Free methionine-R-sulfoxide reductase (YKL069W) in Saccharomyces cerevisiae

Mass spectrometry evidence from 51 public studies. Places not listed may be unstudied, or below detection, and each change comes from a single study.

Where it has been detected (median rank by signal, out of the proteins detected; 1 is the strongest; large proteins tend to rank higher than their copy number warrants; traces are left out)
• colonies — #870 of 2500 (1 study)
• cultured cells — #1700 of 3500 (48 studies, middle half 1300 to 2000)

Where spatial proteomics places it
• cytosol — yeast cells

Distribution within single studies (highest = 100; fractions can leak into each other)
• fractions of cultured cells: cytosol 100, 6,000 g pellet 13, 24,000 g pellet 13, 3,000 g pellet 12, down to 12,000 g pellet 9

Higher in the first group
• whi2 deletion vs wild type, in Saccharomyces cerevisiae P1 strain colonies grown 4 days on GMA medium: 1.6-fold (n=3)
• psr1 psr2 double deletion vs wild type, in Saccharomyces cerevisiae P1 strain colonies grown 4 days on GMA medium: 1.8-fold (n=3)
• nitrogen limitation (C/N 30) vs carbon limitation, in Saccharomyces cerevisiae chemostat cultures at dilution rate 0.2 per hour: 15-fold (n=2)
• nitrogen limitation (C/N 50) vs carbon limitation, in Saccharomyces cerevisiae chemostat cultures at dilution rate 0.2 per hour: 48-fold (n=2)
• nitrogen limitation (C/N 115) vs carbon limitation, in Saccharomyces cerevisiae chemostat cultures at dilution rate 0.2 per hour: 41-fold (n=2)
• 42 °C for 60 min vs 25 °C, Hsf1-depleted Msn2/4-deleted cells, in Saccharomyces cerevisiae cells: 3.8-fold (n=3)
• Hsf1 depletion with Msn2/Msn4 deletion vs wild type, at 37 °C for 60 min, in Saccharomyces cerevisiae cells: quantified only in Mutant pellet 37C (n=3)
• 42 °C for 30 min vs 25 °C, Hsf1-depleted Msn2/4-deleted cells, in Saccharomyces cerevisiae anchor-away strain cells: quantified only in Mutant 42C (n=3)
• desiccated and rehydrated soluble fraction vs total lysate, in clarified lysate of Saccharomyces cerevisiae BY4742 cells from log-phase culture: 2.4-fold (n=3)

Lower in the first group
• 46 °C for 10 min vs 25 °C, in soluble fraction of Saccharomyces cerevisiae cultures: 3-fold (n=3)
• 46 °C for 30 min vs 25 °C, in soluble fraction of Saccharomyces cerevisiae cultures: quantified only in 25 °C (n=3)